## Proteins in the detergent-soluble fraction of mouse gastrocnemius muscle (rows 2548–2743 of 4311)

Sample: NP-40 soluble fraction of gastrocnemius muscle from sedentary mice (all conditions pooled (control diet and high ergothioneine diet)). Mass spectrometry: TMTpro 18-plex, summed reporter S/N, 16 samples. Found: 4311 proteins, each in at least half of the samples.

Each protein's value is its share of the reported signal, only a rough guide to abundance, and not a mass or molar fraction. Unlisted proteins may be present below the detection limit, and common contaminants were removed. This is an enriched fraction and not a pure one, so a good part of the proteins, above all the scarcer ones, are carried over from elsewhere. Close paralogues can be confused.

rank	gene	protein_id	amount (ppm)
2548	Cutc	Q9D8X1	62
2549	Mrps35	Q8BJZ4	62
2550	Rabgef1	Q9JM13	62
2551	Fmo5	P97872	62
2552	Pfas	Q5SUR0	62
2553	Mef2d	E9QKT0	62
2554	Snx15	Q91WE1	62
2555	Dpp8	Q80YA7	62
2556	Thrap3	Q569Z6	62
2557	Snap23	Q9D3L3	62
2558	Rpl36	P47964	62
2559	Q3UE31	Q3UE31	62
2560	Pecam1	Q08481	62
2561	Cnbp	P53996	62
2562	Tubb2a	Q7TMM9	62
2563	Ptp4a1	Q63739	62
2564	Trappc10	Q3TLI0	62
2565	Arf4	P61750	61
2566	Podxl	Q9R0M4	61
2567	Emc2	Q9CRD2	61
2568	Rpl35	Q6ZWV7	61
2569	Nup93	Q8BJ71	61
2570	Fip1l1	Q9D824	61
2571	Atxn2l	Q7TQH0	61
2572	Dhx32	Q8BZS9	61
2573	Thtpa	Q8JZL3	61
2574	Tor1b	Q9ER41	61
2575	Cyb5d2	Q5SSH8	61
2576	Lamtor3	O88653	61
2577	Casp6	O08738	61
2578	Pptc7	Q6NVE9	61
2579	Bola2	Q8BGS2	60
2580	Coq3	Q8BMS4	60
2581	Gsta1	P13745	60
2582	Mpv17	P19258	60
2583	Synpo2	Q91YE8	60
2584	Denr	Q9CQJ6	60
2585	Echdc3	Q9D7J9	60
2586	Mfap4	Q9D1H9	60
2587	Rbbp7	Q60973	60
2588	Snrpd3	P62320	60
2589	Abraxas2	Q3TCJ1	60
2590	Smyd5	Q3TYX3	60
2591	Prodh	Q9WU79	60
2592	Map1lc3a	Q91VR7	60
2593	Ap4b1	Q9WV76	60
2594	Sec61a1	P61620	59
2595	Dpep1	P31428	59
2596	Banf1	O54962	59
2597	Bcam	Q9R069	59
2598	Nadk2	Q8C5H8	59
2599	Rpl36a	P83882	59
2600	Fam234a	Q8C0Z1	59
2601	Mettl13	Q91YR5	59
2602	Prpf40a	Q9R1C7	59
2603	Rasip1	Q3U0S6	59
2604	U2af1	Q9D883	59
2605	Tspan8	Q8R3G9	59
2606	Rbm39	Q8VH51	59
2607	Dnajc5	P60904	59
2608	Rangap1	P46061	59
2609	Rpl8	P62918	59
2610	Cox7a2	P48771	59
2611	Smpd2	O70572	59
2612	Trim55	G3X8Y1	59
2613	Hp	Q61646	59
2614	Snrpd2	P62317	58
2615	Capzb	P47757	58
2616	Thumpd3	P97770	58
2617	Ano6	Q6P9J9	58
2618	Hook1	Q8BIL5	58
2619	Aspa	Q8R3P0	58
2620	Mast4	Q811L6	58
2621	Lyve1	Q8BHC0	58
2622	Tlcd4	Q8CGF5	58
2623	Rrp12	Q6P5B0	58
2624	Vat1l	Q80TB8	58
2625	Copg2	Q9QXK3	58
2626	Gstt3	Q99L20	58
2627	Stxbp6	Q8R3T5	58
2628	Wdr77	Q99J09	58
2629	Cryzl1	Q921W4	58
2630	Psmd10	Q9Z2X2	57
2631	Chmp7	Q8R1T1	57
2632	Myh3	P13541	57
2633	Igf2r	Q07113	57
2634	Gda	Q9R111	57
2635	Lzts1	P60853	57
2636	Dcakd	Q8BHC4	57
2637	Poldip2	Q91VA6	57
2638	Rnmt	Q9D0L8	57
2639	Adss2	P46664	57
2640	Vamp7	P70280	57
2641	Eef1akmt1	Q9CY45	57
2642	Thumpd1	Q99J36	57
2643	Serhl	Q9EPB5	57
2644	Srsf1	Q6PDM2	57
2645	Rbm8a	Q9CWZ3	57
2646	Pip5k1a	P70182	57
2647	Plvap	Q91VC4	57
2648	Impa2	Q91UZ5	57
2649	Ghitm	Q91VC9	57
2650	Rpl38	Q9JJI8	56
2651	Psme2	P97372	56
2652	Chchd7	Q8K2Q5	56
2653	Eif4h	Q9WUK2	56
2654	Flot1	O08917	56
2655	Ier3ip1	Q9CR20	56
2656	Cog2	Q921L5	56
2657	Smc3	Q9CW03	56
2658	Aldh9a1	Q9JLJ2	56
2659	Mbnl1	Q9JKP5	56
2660	S100a11	P50543	56
2661	Gamt	O35969	56
2662	CEFIP	D3Z1D3	56
2663	Ptbp2	Q91Z31	56
2664	Dnajc8	Q6NZB0	56
2665	Pfkp	Q9WUA3	56
2666	Sar1a	Q99JZ4	56
2667	Zng1	Q8VEH6	56
2668	Map2k7	Q8CE90	56
2669	Nmi	O35309	56
2670	Ptpmt1	Q66GT5	55
2671	Tprg1l	Q9DBS2	55
2672	Prpf31	Q8CCF0	55
2673	Tefm	Q5SSK3	55
2674	Mrps21	P58059	55
2675	Slc6a20a	Q8VDB9	55
2676	Cltb	Q6IRU5	55
2677	Gpr107	Q8BUV8	55
2678	Dhx30	Q99PU8	55
2679	Pxmp2	P42925	55
2680	Rock1	P70335	55
2681	Rpl21	O09167	55
2682	Susd2	Q9DBX3	55
2683	Sf1	Q64213	55
2684	Fis1	Q9CQ92	55
2685	Nmt2	O70311	55
2686	Agtpbp1	Q641K1	55
2687	Ifi35	Q9D8C4	55
2688	Lrig1	P70193	55
2689	Efr3a	Q8BG67	55
2690	Yes1	Q04736	55
2691	Pip4p1	Q3TWL2	55
2692	Fcho2	Q3UQN2	55
2693	Safb	D3YXK2	55
2694	Elac2	Q80Y81	55
2695	Scrib	Q80U72	55
2696	Exoc4	O35382	55
2697	Rpl30	P62889	55
2698	Pigu	Q8K358	55
2699	Eloc	P83940	55
2700	Dtymk	P97930	55
2701	Herc1	E9PZP8	55
2702	Mrps28	Q9CY16	55
2703	Sord	Q64442	54
2704	Bcas3	Q8CCN5	54
2705	Hlcs	Q920N2	54
2706	Dnah10	D3YYQ8	54
2707	Sec61a2	Q9JLR1	54
2708	Pde4a	O89084	54
2709	Dusp13a	Q6B8I0	54
2710	Golga2	Q921M4	54
2711	Mup2	P11589	54
2712	Gcat	O88986	54
2713	Lpcat3	Q91V01	54
2714	Arhgef12	Q8R4H2	54
2715	Rab23	P35288	54
2716	Pdcd2	P46718	54
2717	Smim20	D3Z7Q2	54
2718	Vps13d	B1ART2	54
2719	Casp7	P97864	53
2720	Sap18	O55128	53
2721	Rab3a	P63011	53
2722	Nek6	Q9ES70	53
2723	Pdlim1	O70400	53
2724	Lsm12	Q9D0R8	53
2725	Fbxo6	Q9QZN4	53
2726	Slc41a3	Q921R8	53
2727	Ntpcr	Q9CQA9	53
2728	Tomm22	Q9CPQ3	53
2729	Rab22a	P35285	53
2730	Trappc6b	Q9D289	53
2731	Mrpl38	Q8K2M0	53
2732	Ccdc9	Q8VC31	53
2733	Ddx21	Q9JIK5	53
2734	Sdf2	Q9DCT5	53
2735	Cnrip1	Q5M8N0	53
2736	Cmtr1	Q9DBC3	53
2737	Gripap1	Q8VD04	53
2738	Ptpn3	A2ALK8	53
2739	Scyl2	Q8CFE4	52
2740	Gmppa	Q922H4	52
2741	Dnah17	Q69Z23	52
2742	Abcc4	E9Q236	52
2743	Srp14	P16254	52